## DNA topoisomerase I (TOP1) in Oryctolagus cuniculus [G1SUQ9]

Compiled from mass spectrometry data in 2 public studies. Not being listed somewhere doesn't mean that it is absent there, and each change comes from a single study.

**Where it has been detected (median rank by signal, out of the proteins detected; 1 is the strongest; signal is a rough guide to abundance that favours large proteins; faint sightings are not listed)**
liver — no. 460 of 1100 (1 study)
liver (Oryctolagus cuniculus with Rabbit haemorrhagic disease virus) — no. 600 of 1200 (1 study)
heart left ventricle — no. 2000 of 4300 (1 study)